**Trmt1 tRNA (guanine(26)-N(2))-dimethyltransferase, Rattus norvegicus**

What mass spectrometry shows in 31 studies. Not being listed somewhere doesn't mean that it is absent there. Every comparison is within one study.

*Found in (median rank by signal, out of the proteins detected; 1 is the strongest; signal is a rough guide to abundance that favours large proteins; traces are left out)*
- PC12 cells	no. 1200 of 3700 (2 studies, 370 to 2000)
- astrocytes	no. 1400 of 3700 (1 study)
- heart primordium	no. 2000 of 7200 (1 study)
- primitive heart tube	no. 2100 of 7100 (1 study)
- cultured neuronal cells	no. 2000 of 6300 (1 study)
- INS-1 cells	no. 1800 of 5000 (1 study)
- cardiomyocytes	no. 1700 of 3000 (1 study)
- cerebellar white matter	no. 2100 of 4900 (1 study)
- cerebellum molecular layer	no. 2300 of 5100 (1 study)
- cardiac fibroblasts	no. 1900 of 2800 (1 study)
- medial prefrontal cortex	no. 2500 of 4500 (1 study)
- spinal cord	no. 3100 of 6900 (2 studies, 1600 to 4500)
- prostate	no. 2300 of 3900 (1 study)
- spermatids	no. 2400 of 4200 (1 study)
- cortical neurons	no. 2600 of 4700 (1 study)
- liver	no. 2800 of 5200 (2 studies, 2100 to 3500)
- thymus	no. 2500 of 3800 (1 study)
- hippocampus	no. 3600 of 8000 (3 studies, 3500 to 5200)
- lung	no. 3500 of 7600 (2 studies, 2800 to 4300)
- R28 cells	no. 2700 of 4200 (1 study)
- INS-1E cells	no. 4300 of 10000 (1 study)
- spermatocytes	no. 2900 of 4300 (1 study)
- bone marrow mesenchymal stromal cells	no. 3800 of 7300 (1 study)
- Sertoli cells	no. 3000 of 4400 (1 study)
- nucleus accumbens	no. 3100 of 4600 (1 study)
- NR8383 cells	no. 3700 of 6000 (1 study)
- frontal cortex	no. 4000 of 6700 (1 study)
- neurointermediate lobe of pituitary	no. 4200 of 6800 (1 study)
- kidney	no. 4600 of 7300 (3 studies, 3000 to 4600)

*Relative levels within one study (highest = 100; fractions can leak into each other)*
- testis 100, lung 26, skeletal muscle 24, kidney 24
- fractions of INS-1E cells: cytoplasm 100, whole 42, membranes 8, nucleus 5

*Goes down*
- angiotumoroids of primary rat breast tumor cells co-cultured with adipose-derived microvascular fragments in low-attachment culture vs spheroids of rat adipose-derived microvascular fragments grown in low-attachment culture | angiotumoroid (tumor cells plus microvascular fragments) vs microvascular fragment spheroid | 1.7× (n=4)
- membrane-enriched fraction of rat L6 myoblast cell line differentiated into myotubes | 7-day myotubes vs undifferentiated myoblasts | 1.5× (n=3)

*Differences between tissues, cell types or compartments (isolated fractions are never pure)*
- Rattus norvegicus INS-1E cells | cytoplasm vs total lysate | 1.9× higher (n=3)
- Rattus norvegicus INS-1E cells | membrane fraction vs total lysate | 6.7× lower (n=3)
- Rattus norvegicus INS-1E cells | nucleus vs total lysate | 7.7× lower (n=3)
- Rattus norvegicus | testis vs kidney | 4.3× higher (n=4)